Abt1 – Activator of basal transcription 1, Rattus norvegicus [Q4KLM5]

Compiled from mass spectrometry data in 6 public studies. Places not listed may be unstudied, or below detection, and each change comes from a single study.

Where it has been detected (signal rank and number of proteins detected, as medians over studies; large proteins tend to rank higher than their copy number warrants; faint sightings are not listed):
  INS-1 832/13 cells; #2200 of 3200 (1 study)
  heart primordium; #4300 of 7200 (1 study)
  INS-1E cells; #5700 of 10000 (1 study)
  primitive heart tube; #4900 of 7100 (1 study)

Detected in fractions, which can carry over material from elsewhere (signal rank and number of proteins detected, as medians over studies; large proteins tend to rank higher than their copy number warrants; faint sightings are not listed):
  INS-1E cells, nucleus; #1600 of 9300 (1 study)

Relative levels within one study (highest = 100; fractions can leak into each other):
  fractions of INS-1E cells: nucleus 100, membranes 10, whole 9

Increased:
  bile acid diet (1% w/w, 10 days) vs control diet [colonic epithelial cells isolated from male Wistar Munich rats]: 1.4-fold (n=5)
  24 h after oleic acid vs before treatment [lung tissue of rats]: quantified only in 24 h OA (n=3)

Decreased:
  thapsigargin 200 nM (16 h) vs untreated [rat INS-1E insulinoma cells]: 1.5-fold (n=2)
  thapsigargin 200 nM (24 h) vs untreated [rat INS-1E insulinoma cells]: 1.4-fold (n=2)

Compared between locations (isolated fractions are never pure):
  nucleus vs total lysate [Rattus norvegicus INS-1E cells]: 10-fold higher (n=3)